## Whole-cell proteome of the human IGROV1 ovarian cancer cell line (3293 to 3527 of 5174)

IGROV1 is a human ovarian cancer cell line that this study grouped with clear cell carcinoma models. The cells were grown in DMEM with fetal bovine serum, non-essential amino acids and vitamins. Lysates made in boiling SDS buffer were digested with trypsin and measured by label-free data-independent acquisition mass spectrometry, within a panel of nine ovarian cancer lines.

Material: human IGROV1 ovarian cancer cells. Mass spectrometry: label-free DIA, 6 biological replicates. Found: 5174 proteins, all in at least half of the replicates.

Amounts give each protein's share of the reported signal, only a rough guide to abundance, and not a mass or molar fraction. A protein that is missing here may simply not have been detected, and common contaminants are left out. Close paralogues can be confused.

gene name	accession	protein	amount (ppm)
GOLGA2	Q08379	Golgin subfamily A member 2	27
NOP16	Q9Y3C1	Nucleolar protein 16	27
BCL2L1	Q07817	Bcl-2-like protein 1	27
EIF4G3	O43432	Eukaryotic translation initiation factor 4 gamma 3	27
YTHDC2	Q9H6S0	3'-5' RNA helicase YTHDC2	27
UFSP2	Q9NUQ7	Ufm1-specific protease 2	27
COMMD4	Q9H0A8	COMM domain-containing protein 4	27
RHOT2	Q8IXI1	Mitochondrial Rho GTPase 2	27
FXYD2	P54710	Sodium/potassium-transporting ATPase subunit gamma	27
MAP4K5	Q9Y4K4	Mitogen-activated protein kinase kinase kinase kinase 5	27
COPS7B	Q9H9Q2	COP9 signalosome complex subunit 7b	27
TP53RK	Q96S44	EKC/KEOPS complex subunit TP53RK	27
SCPEP1	Q9HB40	Retinoid-inducible serine carboxypeptidase	27
GTF3C3	Q9Y5Q9	General transcription factor 3C polypeptide 3	27
PCCA	P05165	Propionyl-CoA carboxylase alpha chain, mitochondrial	27
MIA3	Q5JRA6	Transport and Golgi organization protein 1 homolog	27
KIF2C	Q99661	Kinesin-like protein KIF2C	27
THUMPD1	Q9NXG2	THUMP domain-containing protein 1	27
PI4KA	P42356	Phosphatidylinositol 4-kinase alpha	27
STRN	O43815	Striatin	27
COL4A1	P02462	Collagen alpha-1(IV) chain	27
PTPRF	P10586	Receptor-type tyrosine-protein phosphatase F	27
SUDS3	Q9H7L9	Sin3 histone deacetylase corepressor complex component SDS3	27
CUSTOS	Q96C57	Protein CUSTOS	27
POLR2C	P19387	DNA-directed RNA polymerase II subunit RPB3	27
BAZ1A	Q9NRL2	Bromodomain adjacent to zinc finger domain protein 1A	27
PLRG1	O43660	Pleiotropic regulator 1	27
AKAP10	O43572	A-kinase anchor protein 10, mitochondrial	26
RANBP9	Q96S59	Ran-binding protein 9	26
LAMA3	Q16787	Laminin subunit alpha-3	26
DNAJB4	Q9UDY4	DnaJ homolog subfamily B member 4	26
PPOX	P50336	Protoporphyrinogen oxidase	26
SURF6	O75683	Surfeit locus protein 6	26
EGFR	P00533	Epidermal growth factor receptor	26
SH3KBP1	Q96B97	SH3 domain-containing kinase-binding protein 1	26
AIDA	Q96BJ3	Axin interactor, dorsalization-associated protein	26
URI1	O94763	Unconventional prefoldin RPB5 interactor 1	26
RBFOX2	O43251	RNA binding protein fox-1 homolog 2	26
SPART	Q8N0X7	Spartin	26
HMGN1	P05114	Non-histone chromosomal protein HMG-14	26
VANGL1	Q8TAA9	Vang-like protein 1	26
NR2C2AP	Q86WQ0	Nuclear receptor 2C2-associated protein	26
SNTB2	Q13425	Beta-2-syntrophin	26
PHYHD1	Q5SRE7	Phytanoyl-CoA dioxygenase domain-containing protein 1	26
RASSF2	P50749	Ras association domain-containing protein 2	26
WFS1	O76024	Wolframin	26
EHMT2	Q96KQ7	Histone-lysine N-methyltransferase EHMT2	26
SKIC8	Q9GZS3	Superkiller complex protein 8	26
ATPAF2	Q8N5M1	ATP synthase mitochondrial F1 complex assembly factor 2	26
CMBL	Q96DG6	Carboxymethylenebutenolidase homolog	26
ANAPC1	Q9H1A4	Anaphase-promoting complex subunit 1	26
BNIP1	Q12981	Vesicle transport protein SEC20	26
LLPH	Q9BRT6	Protein LLP homolog	26
CLPTM1L	Q96KA5	Lipid scramblase CLPTM1L	26
AFAP1	Q8N556	Actin filament-associated protein 1	26
NOC4L	Q9BVI4	Nucleolar complex protein 4 homolog	26
EML2	O95834	Echinoderm microtubule-associated protein-like 2	26
IAH1	Q2TAA2	Isoamyl acetate-hydrolyzing esterase 1 homolog	26
SHKBP1	Q8TBC3	SH3KBP1-binding protein 1	26
ATP6AP2	O75787	Renin receptor	26
HDHD3	Q9BSH5	Haloacid dehalogenase-like hydrolase domain-containing protein 3	26
UBAP2	Q5T6F2	Ubiquitin-associated protein 2	26
UTP25	Q68CQ4	U3 small nucleolar RNA-associated protein 25 homolog	26
MTM1	Q13496	Myotubularin	26
MAPRE3	Q9UPY8	Microtubule-associated protein RP/EB family member 3	26
USP25	Q9UHP3	Ubiquitin carboxyl-terminal hydrolase 25	26
MICAL1	Q8TDZ2	[F-actin]-monooxygenase MICAL1	26
MORC2	Q9Y6X9	ATPase MORC2	26
LYAR	Q9NX58	Cell growth-regulating nucleolar protein	26
CTTNBP2	Q8WZ74	Cortactin-binding protein 2	26
EPB41L5	Q9HCM4	Band 4.1-like protein 5	26
TRIM24	O15164	Transcription intermediary factor 1-alpha	26
THYN1	Q9P016	Thymocyte nuclear protein 1	26
GCAT	O75600	2-amino-3-ketobutyrate coenzyme A ligase, mitochondrial	26
ELP2	Q6IA86	Elongator complex protein 2	26
C9orf78	Q9NZ63	Splicing factor C9orf78	26
NIT1	Q86X76	Deaminated glutathione amidase	26
BRIX1	Q8TDN6	Ribosome biogenesis protein BRX1 homolog	26
SMARCD2	Q92925	SWI/SNF-related matrix-associated actin-dependent regulator of chromatin subfamily D member 2	26
MGST3	O14880	Glutathione S-transferase 3, mitochondrial	26
ATG7	O95352	Ubiquitin-like modifier-activating enzyme ATG7	26
RHOG	P84095	Rho-related GTP-binding protein RhoG	25
CTSC	P53634	Dipeptidyl peptidase 1	25
APP	P05067	Amyloid-beta precursor protein	25
PKN1	Q16512	Serine/threonine-protein kinase N1	25
DLGAP5	Q15398	Disks large-associated protein 5	25
CPNE8	Q86YQ8	Copine-8	25
NPC1	O15118	NPC intracellular cholesterol transporter 1	25
MYO1E	Q12965	Unconventional myosin-Ie	25
CYB5R2	Q6BCY4	NADH-cytochrome b5 reductase 2	25
PAWR	Q96IZ0	PRKC apoptosis WT1 regulator protein	25
SCFD1	Q8WVM8	Sec1 family domain-containing protein 1	25
EHMT1	Q9H9B1	Histone-lysine N-methyltransferase EHMT1	25
CHD9/CHD7	Q3L8U1	Chromodomain-helicase-DNA-binding protein 9	25
LEO1	Q8WVC0	RNA polymerase-associated protein LEO1	25
UBE2R2	Q712K3	Ubiquitin-conjugating enzyme E2 R2	25
COX20	Q5RI15	Cytochrome c oxidase assembly protein COX20, mitochondrial	25
UBXN6	Q9BZV1	UBX domain-containing protein 6	25
VPS4B	O75351	Vacuolar protein sorting-associated protein 4B	25
MISP	Q8IVT2	Mitotic interactor and substrate of PLK1	25
DAG1	Q14118	Dystroglycan 1	25
ABAT	P80404	4-aminobutyrate aminotransferase, mitochondrial	25
CDC16	Q13042	Cell division cycle protein 16 homolog	25
LYRM7	Q5U5X0	Complex III assembly factor LYRM7	25
MSMO1	Q15800	Methylsterol monooxygenase 1	25
TM9SF1	O15321	Transmembrane 9 superfamily member 1	25
SQLE	Q14534	Squalene monooxygenase	25
FN1	P02751	Fibronectin	25
SP100	P23497	Nuclear autoantigen Sp-100	25
AKAP1	Q92667	A-kinase anchor protein 1, mitochondrial	25
TMEM87A	Q8NBN3	Transmembrane protein 87A	25
MRPS9	P82933	Small ribosomal subunit protein uS9m	25
TRIM33	Q9UPN9	E3 ubiquitin-protein ligase TRIM33	25
ENDOG	Q14249	Endonuclease G, mitochondrial	25
ZMAT2	Q96NC0	Zinc finger matrin-type protein 2	25
TMX2	Q9Y320	Thioredoxin-related transmembrane protein 2	25
FMNL2	Q96PY5	Formin-like protein 2	25
DOCK1	Q14185	Dedicator of cytokinesis protein 1	25
ZNF593	O00488	Zinc finger protein 593	25
POGLUT1	Q8NBL1	Protein O-glucosyltransferase 1	25
GPX7	Q96SL4	Glutathione peroxidase 7	25
PCM1	Q15154	Pericentriolar material 1 protein	25
NDC80	O14777	Kinetochore protein NDC80 homolog	25
FAM114A1	Q8IWE2	Protein NOXP20	25
RNF214	Q8ND24	RING finger protein 214	25
DCK	P27707	Deoxycytidine kinase	25
HNF1B	P35680	Hepatocyte nuclear factor 1-beta	25
FAM98C	Q17RN3	Protein FAM98C	25
GEMIN4	P57678	Gem-associated protein 4	25
RABGAP1L	Q5R372	Rab GTPase-activating protein 1-like	25
NR2F2	P24468	COUP transcription factor 2	25
UBE3A	Q05086	Ubiquitin-protein ligase E3A	25
SCAMP2	O15127	Secretory carrier-associated membrane protein 2	25
EPHB4	P54760	Ephrin type-B receptor 4	25
MEMO1	Q9Y316	Protein MEMO1	25
ARHGAP12	Q8IWW6	Rho GTPase-activating protein 12	25
BCL2L13	Q9BXK5	Bcl-2-like protein 13	25
TRMT2A	Q8IZ69	tRNA (uracil-5-)-methyltransferase homolog A	25
GPAT4	Q86UL3	Glycerol-3-phosphate acyltransferase 4	25
CASP7	P55210	Caspase-7	25
MTMR12	Q9C0I1	Myotubularin-related protein 12	25
CHMP2A	O43633	Charged multivesicular body protein 2a	25
CXorf38	Q8TB03	Uncharacterized protein CXorf38	25
PML	P29590	Protein PML	25
ZFC3H1	O60293	Zinc finger C3H1 domain-containing protein	25
CCDC186	Q7Z3E2	Coiled-coil domain-containing protein 186	24
RCC1L	Q96I51	RCC1-like G exchanging factor-like protein	24
TSR3	Q9UJK0	18S rRNA aminocarboxypropyltransferase	24
ENY2	Q9NPA8	Transcription and mRNA export factor ENY2	24
HSD17B12	Q53GQ0	Very-long-chain 3-oxoacyl-CoA reductase	24
SETD3	Q86TU7	Actin-histidine N-methyltransferase	24
RAPH1	Q70E73	Ras-associated and pleckstrin homology domains-containing protein 1	24
SFXN3	Q9BWM7	Sideroflexin-3	24
TMEM230	Q96A57	Transmembrane protein 230	24
RPS6KA4	O75676	Ribosomal protein S6 kinase alpha-4	24
FASTKD2	Q9NYY8	FAST kinase domain-containing protein 2, mitochondrial	24
FOXRED1	Q96CU9	FAD-dependent oxidoreductase domain-containing protein 1	24
CUX1	P39880	Homeobox protein cut-like 1	24
QTRT2	Q9H974	Queuine tRNA-ribosyltransferase accessory subunit 2	24
PHLDB1	Q86UU1	Pleckstrin homology-like domain family B member 1	24
CCDC25	Q86WR0	Coiled-coil domain-containing protein 25	24
CXADR	P78310	Coxsackievirus and adenovirus receptor	24
SUGP1	Q8IWZ8	SURP and G-patch domain-containing protein 1	24
CSTF2T	Q9H0L4	Cleavage stimulation factor subunit 2 tau variant	24
GATM	P50440	Glycine amidinotransferase, mitochondrial	24
MZT2A	Q6P582	Mitotic-spindle organizing protein 2A	24
MAP7	Q14244	Ensconsin	24
TRIM32	Q13049	E3 ubiquitin-protein ligase TRIM32	24
SH3BP4	Q9P0V3	SH3 domain-binding protein 4	24
VPS26B	Q4G0F5	Vacuolar protein sorting-associated protein 26B	24
MRPL57	Q9BQC6	Large ribosomal subunit protein mL63	24
TAB1	Q15750	TGF-beta-activated kinase 1 and MAP3K7-binding protein 1	24
NID2	Q14112	Nidogen-2	24
TAF9	Q16594	Transcription initiation factor TFIID subunit 9	24
LYPLAL1	Q5VWZ2	Lysophospholipase-like protein 1	24
UTP11	Q9Y3A2	Probable U3 small nucleolar RNA-associated protein 11	24
HSD17B7	P56937	3-keto-steroid reductase/17-beta-hydroxysteroid dehydrogenase 7	24
VPS36	Q86VN1	Vacuolar protein-sorting-associated protein 36	24
CLN6	Q9NWW5	Ceroid-lipofuscinosis neuronal protein 6	24
HSPA13	P48723	Heat shock 70 kDa protein 13	24
CHTOP	Q9Y3Y2	Chromatin target of PRMT1 protein	24
SYNJ2BP	P57105	Synaptojanin-2-binding protein	24
GADD45GIP1	Q8TAE8	Large ribosomal subunit protein mL64	24
SIL1	Q9H173	Nucleotide exchange factor SIL1	24
CWC15	Q9P013	Spliceosome-associated protein CWC15 homolog	24
SLC25A33	Q9BSK2	Solute carrier family 25 member 33	24
ORC2	Q13416	Origin recognition complex subunit 2	24
MED17	Q9NVC6	Mediator of RNA polymerase II transcription subunit 17	24
ACAP2	Q15057	Arf-GAP with coiled-coil, ANK repeat and PH domain-containing protein 2	24
GOLGA3	Q08378	Golgin subfamily A member 3	24
MTMR6	Q9Y217	Phosphatidylinositol-3,5-bisphosphate 3-phosphatase MTMR6	24
PAM16	Q9Y3D7	Mitochondrial import inner membrane translocase subunit TIM16	24
DLGAP4	Q9Y2H0	Disks large-associated protein 4	24
FOCAD	Q5VW36	Focadhesin	24
RAB6B	Q9NRW1	Ras-related protein Rab-6B	24
CBFB	Q13951	Core-binding factor subunit beta	24
CCDC43	Q96MW1	Coiled-coil domain-containing protein 43	24
ABHD12	Q8N2K0	Lysophosphatidylserine lipase ABHD12	24
HLA-B	P01889	HLA class I histocompatibility antigen, B alpha chain	24
POFUT1	Q9H488	GDP-fucose protein O-fucosyltransferase 1	24
FAS	P25445	Tumor necrosis factor receptor superfamily member 6	24
C1orf52	Q8N6N3	UPF0690 protein C1orf52	23
RASSF8	Q8NHQ8	Ras association domain-containing protein 8	23
ISCU	Q9H1K1	Iron-sulfur cluster assembly enzyme ISCU	23
MRPS5	P82675	Small ribosomal subunit protein uS5m	23
GMDS	O60547	GDP-mannose 4,6 dehydratase	23
NT5DC3	Q86UY8	5'-nucleotidase domain-containing protein 3	23
LAMTOR2	Q9Y2Q5	Ragulator complex protein LAMTOR2	23
ECT2	Q9H8V3	Protein ECT2	23
HIBCH	Q6NVY1	3-hydroxyisobutyryl-CoA hydrolase, mitochondrial	23
AKT1	P31749	RAC-alpha serine/threonine-protein kinase	23
IGFBP2	P18065	Insulin-like growth factor-binding protein 2	23
ADAM17	P78536	Disintegrin and metalloproteinase domain-containing protein 17	23
MALT1	Q9UDY8	Mucosa-associated lymphoid tissue lymphoma translocation protein 1	23
MYL9	P24844	Myosin regulatory light polypeptide 9	23
TMEM165	Q9HC07	Putative divalent cation/proton antiporter TMEM165	23
EMC8	O43402	ER membrane protein complex subunit 8	23
PSMG2	Q969U7	Proteasome assembly chaperone 2	23
BRD1	O95696	Bromodomain-containing protein 1	23
ID4	P47928	DNA-binding protein inhibitor ID-4	23
FBXL18	Q96ME1	F-box/LRR-repeat protein 18	23
GINS2	Q9Y248	DNA replication complex GINS protein PSF2	23
METAP2	P50579	Methionine aminopeptidase 2	23
STX10	O60499	Syntaxin-10	23
AGPAT3	Q9NRZ7	1-acyl-sn-glycerol-3-phosphate acyltransferase gamma	23
HIF1AN	Q9NWT6	Hypoxia-inducible factor 1-alpha inhibitor	23
MYO9B	Q13459	Unconventional myosin-IXb	23
NGDN	Q8NEJ9	Neuroguidin	23
KTI12	Q96EK9	Protein KTI12 homolog	23
PTPRS	Q13332	Receptor-type tyrosine-protein phosphatase S	23
C5orf22	Q49AR2	UPF0489 protein C5orf22	23
AKT2	P31751	RAC-beta serine/threonine-protein kinase	23
TOM1L1	O75674	TOM1-like protein 1	23
MIPEP	Q99797	Mitochondrial intermediate peptidase	23
MARK2	Q7KZI7	Serine/threonine-protein kinase MARK2	23